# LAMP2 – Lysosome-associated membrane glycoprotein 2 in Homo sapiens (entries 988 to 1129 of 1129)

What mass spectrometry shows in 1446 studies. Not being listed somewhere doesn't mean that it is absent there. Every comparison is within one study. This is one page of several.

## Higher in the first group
palbociclib (7 days) vs DMSO — serum-free culture medium of human MDA-MB-231 breast cancer cells — 1.6× (n=3)
radioresistant vs parental (radiosensitive) — human MDA-MB-231 triple-negative breast cancer cells — 3× (n=3)
formalin-fixed paraffin-embedded vs fresh frozen preservation — WHO grade I meningioma tumour tissue from patients — 2.1× (n=8)
doxycycline-induced EWSR1-FLI1 knockdown vs untreated — human MHH-ES-1 Ewing sarcoma cells with doxycycline-inducible EWSR1-FLI1 shRNA — 1.8× (n=3)
100 nM crenolanib vs DMSO control — human MOLM-14 acute myeloid leukemia cells — 1.5× (n=3)
crenolanib plus HPI-1 combination vs DMSO control — human MOLM-14 acute myeloid leukemia cells — 1.3× (n=3)
TGFb1 (20 ng/ml, 5 h) vs untreated, both with SETDB1 knockdown — conditioned medium of immortalized Duchenne muscular dystrophy human myotubes — 1.8× (n=3)
IFN-γ (48 h) vs no IFN-γ, both with PTP4A1 siRNA — human NCI-H1944 lung adenocarcinoma cells — 1.3× (n=3)
compound T (48 h) vs DMSO — human NCI-H660 cells — 1.6× (n=3)
neural progenitor cells vs pluripotent stem cells — neural progenitor cells differentiated from human induced pluripotent stem cells vs human induced pluripotent stem cells — 2.2× (n=6)
day 21 neural stem cells vs day 0 iPSCs — 3D neural stem cell spheroids derived from human SBAD2 iPSCs by neural induction vs human SBAD2 induced pluripotent stem cells — 2.5× (n=5)
doxycycline-induced CDS2 knockout vs DMSO vehicle — human OMM2.5 uveal melanoma cells expressing Cas9 with a doxycycline-inducible CDS2 sgRNA — 2.1× (n=3)
re-adherent cells vs spheroids — human epithelial ovarian cancer cells — 1.3× (n=3)
BCL2 inhibitor (72 h) vs DMSO — human high-grade serous ovarian cancer cells — 1.6× (n=3)
RMC-7977 (168 h) vs DMSO — human PANC-1 pancreatic cancer cells — 2.4× (n=3)
pancreatoblastoma vs normal — formalin-fixed paraffin-embedded pancreas tissue from people — 1.6× (n=9)
day 59 duct-like organoids vs day 13 pancreatic progenitors — pancreatic cells differentiated in vitro from human embryonic stem cell line HUES8 — 1.4× (n=3)
β-boswellic acid (50 µM, 48 h) vs untreated — human PC-3 prostate cancer cells — 1.5× (n=3)
PDIA1 knockdown vs scrambled control — human prostate cancer cells — 3.7× (n=5)
doxycycline-induced EWSR1-FLI1 knockdown vs untreated — human RD-ES Ewing sarcoma cells with doxycycline-inducible EWSR1-FLI1 shRNA — 1.6× (n=3)
day 3 vs day 0 of neuronal induction, 2D culture — human ReNcell neural stem cells differentiated into neurons — 1.6× (n=2)
day 8 vs day 0 of neuronal induction, 2D culture — human ReNcell neural stem cells differentiated into neurons — 1.9× (n=2)
day 18 vs day 0 of neuronal induction, 2D culture — human ReNcell neural stem cells differentiated into neurons — 3.5× (n=2)
palbociclib 6 days vs 2 days — human RPE1 cells arrested in G1 with palbociclib — 1.5× (n=3)
10 µM TBBPA vs DMSO (8 days) — in vitro differentiated human SGBS adipocytes — 1.9× (n=4)
differentiated vs undifferentiated, wild type — human SH-SY5Y neuroblastoma cells — 2.8× (n=3)
differentiation for 10 days vs undifferentiated, wild type — human SH-SY5Y neuroblastoma cells — 2.7× (n=3)
abrocitinib 4 weeks vs before treatment, lesional skin — skin tape strips from adults with moderate-to-severe atopic dermatitis, abrocitinib arm — 2.7× (n=11)
oxaliplatin vs untreated, both with scramble siRNA — human SW620 colorectal cancer cells — 2.4× (n=3)
oxaliplatin vs untreated, both with OGT knockdown — human SW620 colorectal cancer cells — 1.6× (n=3)
MVA infection (12 h) vs mock-infected (12 h) — PMA-differentiated human THP-1 macrophages — 1.3× (n=2)
MVA infection with cytosine arabinoside (12 h) vs mock-infected (12 h) — PMA-differentiated human THP-1 macrophages — 1.3× (n=2)
DON vs untreated — human U937 promonocytic cells — 1.3× (n=3)
DON plus prostratin vs untreated — human U937 promonocytic cells — 1.4× (n=3)
fibroid vs myometrium — uterine fibroid tissue from women undergoing surgery vs uterine myometrium tissue from women undergoing surgery for uterine fibroids — 1.8× (n=39)
reconditioning with whole blood vs decellularized — tissue-engineered human veins — 3× (n=15)
TA shRNA knockdown vs no knockdown, both with doxycycline for 9 days — human WaGa Merkel cell carcinoma cells — 2.6× (n=3)
etoposide-resistant WERI-ETOR vs parental WERI-RB1 — human WERI-RB1 retinoblastoma cells — 1.8× (n=5)
GRASP55 knockout vs wild type — secreted proteins in culture medium of human WI-26 fibroblasts — 1.5× (n=4)

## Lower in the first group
22Rv1 prostate cancer cells vs benign RWPE-1 cells, both in MEM — human 22Rv1 prostate cancer cells vs human RWPE-1 benign prostate epithelial cells — 1.9× (n=3)
EBV infection (4 days) vs uninfected — primary B cells isolated from human peripheral blood and cultured — 1.9× (n=3)
EBV infection (7 days) vs uninfected — primary B cells isolated from human peripheral blood and cultured — 2× (n=3)
EBV infection (14 days) vs uninfected — primary B cells isolated from human peripheral blood and cultured — 1.7× (n=3)
3D culture vs 2D culture — human C3A hepatocellular carcinoma cells — 1.7× (n=3)
SARS-CoV-2 infection (24 h) vs mock — human Calu-3 cells — 1.7× (n=3)
subarachnoid hemorrhage vs control — cerebrospinal fluid from human patients — 2× (n=4)
CHIP knockout vs wild type, both with DMSO — human cultured cell line — 2× (n=3)
CHIP knockout vs wild type, both treated with 17-AAG — human cultured cell line — 1.6× (n=3)
WEHI-092 (10 µM, 6 h) vs DMSO — human DLD-1 colorectal cancer cells — 1.5× (n=5)
WEHI-092 (6 h) vs DMSO — human DLD-1 colorectal adenocarcinoma cells — 1.5× (n=5)
TSPAN2 overexpression vs CD63 overexpression — extracellular vesicles from human HEK-293T cells — 4.6× (n=3)
CRISTA (SMIM26) knockout vs scramble control — mitochondria isolated from human HEK293T cells — 1.6× (n=4)
MG132 vs DMSO in cysteine-free medium — human HEK293T cells — 1.9× (n=4)
LYSET knockout vs wild type — lysosomes purified from human HEK293T cells — 2.5× (n=3)
PNPLA3-I148M vs wild-type PNPLA3 — human Hep3B hepatoma cells with endogenous PNPLA3 (HiBiT-tagged) — 1.4× (n=8)
HNF4A DNA-binding domain deletion vs wild type, at day 16 — immature hepatocytes (day 16 of differentiation) derived from human embryonic stem cells — 3.6× (n=4)
iPSC 201B7 vs parental dermal fibroblasts — human induced pluripotent stem cells 201B7 vs human dermal fibroblasts HDF1388 in culture — 6.8× (n=3)
passage 0 vs day 17 of differentiation — human induced pluripotent stem cells differentiated into keratinocytes in culture — 2.1× (n=5)
HSV-1 (MOI 1, 5 days) vs mock infection — human iPSC-derived (KOLF2.1J) neurons differentiated for 21 days — 1.9× (n=3)
erdafitinib-resistant vs parental — human JMSU1 bladder cancer cells — 1.9× (n=3)
chronic BRAF-inhibitor resistant vs parental, both DMSO-treated — human K029A melanoma cells — 3.5× (n=3)
ATP6V1E1 knockdown vs non-targeting control — lysosomes isolated by Lyso-IP from human K562 CRISPRi cells (total lysosomal extract) — 1.9× (n=3)
imatinib-resistant ImR vs parental K562, both drug-free — human K562 chronic myeloid leukemia cells and their imatinib-resistant derivative ImR — 2.4× (n=4)
squamous cell carcinoma vs adenocarcinoma — early-stage non-small cell lung cancer tumours — 1.4× (n=32)
large cell neuroendocrine carcinoma vs adenocarcinoma — early-stage non-small cell lung cancer tumours — 1.6× (n=10)
ruxolitinib vs untreated, both in hypoxia (1% O2) — mitochondria isolated from human MCF-7 cells — 1.9×
tamoxifen-resistant (TAMR) vs parental, both serum-starved and unstimulated — human MCF7 breast cancer cells — 1.7× (n=3)
long-term estrogen-deprived (LTED) cells in their own estrogen-free medium vs parental cells in normal medium — human MCF7 breast cancer cells — 1.5× (n=3)
tamoxifen-resistant (TAMR) cells with 4-hydroxytamoxifen vs parental cells in normal medium — human MCF7 breast cancer cells — 1.6× (n=3)
Melbourne Medium vs conventional DMEM, both in 2D culture — human MDA-MB-231 breast cancer cells — 1.6× (n=4)
100 nM crenolanib vs DMSO control — extracellular vesicles secreted by human MOLM-14 acute myeloid leukemia cells — 1.3× (n=3)
10 nM crenolanib plus 50 nM HPI-1 vs DMSO control — extracellular vesicles secreted by human MOLM-14 acute myeloid leukemia cells — 1.5× (n=3)
M1 polarization (LPS + IFN-gamma) vs M2 polarization (IL-4 + IL-13) — in vitro polarized macrophages derived from blood monocytes of healthy donors — 2× (n=3)
CAF-induced MDSC vs immature dendritic cells — monocyte-derived myeloid cells from healthy human blood donors — 2.9× (n=3)
48 h after enzymatic dissociation vs undissociated monolayer — human induced pluripotent stem cell-derived retinal pigment epithelium monolayers — 1.9× (n=3)
enlarged cells vs contact-inhibited cells, both in palbociclib for 6 days — human RPE1 cells arrested in G1 with palbociclib — 1.3× (n=3)
rosiglitazone vs DMSO (8 days) — in vitro differentiated human SGBS adipocytes — 1.8× (n=3)
leiomyosarcoma vs undifferentiated pleomorphic sarcoma — formalin-fixed paraffin-embedded soft tissue sarcoma tumours from patients — 2.1× (n=10)
synovial sarcoma vs undifferentiated pleomorphic sarcoma — formalin-fixed paraffin-embedded soft tissue sarcoma tumours from patients — 2.3× (n=8)
MZ1-resistant vs parental — human SUM159 breast cancer cells — 1.7× (n=4)
CKD stage 3 vs healthy controls — urine of adult people — 3.1× (n=6)
CKD stage 5 vs healthy controls — urine of adult people — 14× (n=6)
CKD stage 5 vs CKD stage 1 — urine of adult people — 6.8× (n=9)
osteoblastic vs osteolytic prostate cancer bone metastasis — decalcified lumbar vertebral cancellous bone from human cadavers — 1.8× (n=14)
RAD23B siRNA vs non-targeting control siRNA, in etoposide-induced senescent cells — human WI-38 fibroblasts made senescent by etoposide treatment — 1.3× (n=4)

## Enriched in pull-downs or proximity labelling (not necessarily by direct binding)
TMEM192-HA Lyso-IP of wild type cells vs cells without HA tag — anti-HA Lyso-IP from human ARPE19 cells — 4.9× (n=4)
RP11-433J24.5 microprotein pull-down vs FLAG control — anti-FLAG pull-downs from human cells expressing FLAG-tagged constructs — 2.8× (n=3)
APEX-KCNK3 pull-down vs YFP or empty-vector control — streptavidin pull-downs of biotinylated proteins from human cells expressing APEX constructs — 3.6× (n=3)
x-alk-TA probe with UV vs without UV — neutravidin pull-downs of clicked probe-labeled proteins from human epithelial cancer cells — quantified only in x-alk-TA UV (n=4)
N-terminally FLAG-HA-tagged FAM98B pull-down vs parental cells without construct — anti-FLAG pull-downs from human HEK Flp-In T-REx 293 cells — 2.1× (n=3)
HA lysosome IP vs FLAG control IP, both DMSO-treated — lysosome immunoprecipitates (LysoIP, HA-tagged) from patient-derived glioblastoma stem-like cells vs FLAG-tag control immunoprecipitates from patient-derived glioblastoma stem-like cells — 8.5× (n=4)
wild-type GCase pull-down vs empty vector control — anti-FLAG pull-downs from human Flp-In T-REx HEK293 cells inducibly expressing V5-FLAG-tagged GCase or empty vector — quantified only in WT GCase (n=2)
E326K GCase pull-down vs empty vector control — anti-FLAG pull-downs from human Flp-In T-REx HEK293 cells inducibly expressing V5-FLAG-tagged GCase or empty vector — quantified only in E326K GCase (n=2)
L444P GCase pull-down vs empty vector control — anti-FLAG pull-downs from human Flp-In T-REx HEK293 cells inducibly expressing V5-FLAG-tagged GCase or empty vector — quantified only in L444P GCase (n=2)
hydroxylamine-treated (S-palmitoylated protein enrichment) vs no hydroxylamine control — acyl-biotin exchange streptavidin pull-downs from human HEK293 cells — quantified only in hydroxylamine (n=4)
GlcNAz labeling vs no GlcNAz — GlcNAz click-chemistry pull-downs from human HEK293T cells — 15× (n=3)
TMEM192-3xHA vs TMEM192-2xFLAG IP, in parental cells — lysosome immunoprecipitations from human 293T cells expressing tagged TMEM192 — 160× (n=4)
lysosomal APEX2 (LAMP1) vs cytosolic APEX2 (NES) — streptavidin pull-downs of APEX2-biotinylated proteins from human HEK293T cells — quantified only in LAMP1 (n=3)
late endosome/lysosome APEX2 (LAMTOR1) vs cytosolic APEX2 (NES) — streptavidin pull-downs of APEX2-biotinylated proteins from human HEK293T cells — quantified only in LAMTOR1 (n=3)
APEX-p62 pull-down vs APEX alone — APEX proximity-labelling pull-downs from human HEK293T cells — 2× (n=5)
EMC1-myc (Bpa variants) pull-down vs empty vector control — anti-myc pull-downs from human HEK293T cells — 4.9× (n=4)
PRICKLE2 miniTurboID vs miniTurboID alone — streptavidin pull-downs of biotinylated proteins from human HEK293 T-REx cells expressing miniTurboID-V5 — 3× (n=5)
3D spheroids (tumor-initiating cell enriched) vs 2D culture — human L3.6sl pancreatic cancer cells — 1.6× (n=2)
673A-Ald probe pull-down vs DMSO no-probe control — streptavidin pull-downs from human cells with doxycycline-induced NRAS Q61R expression after 14 days of senescence induction — 2.9× (n=4)
3D spheres enriched for cancer stem cells vs adherent 2D culture — primary high-grade serous ovarian cancer cells derived from patient ascites and cultured ex vivo — 2.9× (n=10)
StcE E447D pull-down vs unenriched lysate — StcE E447D mucin pull-downs from human SK-BR-3 breast cancer cell lysate vs human SK-BR-3 breast cancer cell lysate — 59× (n=3)

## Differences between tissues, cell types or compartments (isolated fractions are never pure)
embryonal carcinoma cells vs foreskin fibroblasts — Homo sapiens — 1.9× lower (n=3)
late vs early endosomes, infected without amphotericin B — Homo sapiens A549 cells — 6× higher (n=3)
adipocyte-fraction EVs vs stromal vascular fraction EVs — Homo sapiens extracellular vesicles — 1.9× lower (n=11)
EV-rich SEC fraction vs bulk protein SEC fraction — Homo sapiens ascites — 8.8× higher (n=12)
blood outgrowth endothelial cells vs umbilical vein endothelial cells, both untreated — Homo sapiens — 1.7× higher (n=3)
CAF secretome vs colorectal cancer cell secretome — Homo sapiens culture medium — 1.6× lower (n=9)
P2 subpopulation vs unfractionated bulk sEVs — Homo sapiens cardiac progenitor cells extracellular vesicles — quantified only in P2 middle (n=4)
P1 vs P2 subpopulation — small extracellular vesicles from human cardiac progenitor cell cultures, SEC-separated — 4.8× lower (n=4)
extracellular vesicles vs input CSF — Homo sapiens cerebrospinal fluid — 3.9× lower (n=2, technical repeats)
embryonic stem cells vs foreskin fibroblasts — Homo sapiens — 7.2× lower (n=3)
fibroblasts vs embryonic stem cells — Homo sapiens — 3.1× higher (n=3)
fibroblastic foci vs IPF alveoli — laser-capture microdissected formalin-fixed lung tissue from humans — 2.5× lower (n=12)
fibroblasts vs iPSCs — Homo sapiens — 3.8× higher (n=3)
foreskin fibroblasts vs H9 embryonic stem cells — Homo sapiens — 2.4× higher (n=3)
foreskin fibroblasts vs HS980 embryonic stem cells — Homo sapiens — 2× higher (n=3)
nuclear vs cytoplasmic fraction, mock-infected — Homo sapiens foreskin fibroblasts — 7.8× lower (n=3)
tumor cell regions vs cancer-associated fibroblast regions — Homo sapiens — 2.7× higher (n=3)
HBMEC/ciB vs hCMEC/D3 plasma membrane — Homo sapiens plasma membrane — 2.3× lower (n=3)
HCT116 vs HCT15 cells, both with BSA vehicle — Homo sapiens — 2.1× lower (n=6)
nuclear fraction vs cytoplasmic fraction — Homo sapiens HEK293F cells — quantified only in cytoplasm input (n=4)
hepatic stellate cells vs hepatocytes — Homo sapiens — 3.1× higher (n=3)
HT-29 cells vs iPSCs — Homo sapiens — 1.6× higher (n=3)
Huh-7 Lunet hepatoma cells vs HEK293 cells — Homo sapiens — 2.1× higher (n=4)
HUVECs vs iPSCs — Homo sapiens — 1.5× higher (n=3)
30,000 g pellet vs 10,000 g pellet — extracellular vesicles from conditioned medium of human Jurkat cells — 1.9× higher (n=3)
100,000 g pellet vs 10,000 g pellet — extracellular vesicles from conditioned medium of human Jurkat cells — 3.4× higher (n=3)
low-density vs normal-density neutrophils, both from G-CSF-treated donors — Homo sapiens — 2× lower (n=6)
MDA-MB-231 exosomes vs MCF7 exosomes — Homo sapiens extracellular vesicles — 2.2× higher (n=4)
extracellular vesicle fraction vs soluble factor fraction — serum-free conditioned medium of human MRC5 lung fibroblasts — 8.8× higher (n=5)
nucleus vs whole cell input — human neural stem cells — 2.2× lower (n=4)
nucleus vs cytosol — human neural stem cells — 2.4× lower (n=4)
PC3 vs 22RV1 cells, both vehicle controls in full medium — Homo sapiens — 2.7× lower (n=2)
skull vs vertebra — Homo sapiens — 1.6× lower (n=15)
extracellular vesicles vs whole cell lysate — Homo sapiens trophectoderm stem cells — 2.5× higher (n=6)
white matter vs cortex in control brain — laser-microdissected formalin-fixed post-mortem human brain tissue — 3.7× higher (n=3)

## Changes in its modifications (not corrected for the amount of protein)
K59 acetylation (P13473): HDAC3 knockout with catalytically inactive HDAC3 vs wild type — human HAP1 cells — 1.5× lower (n=3)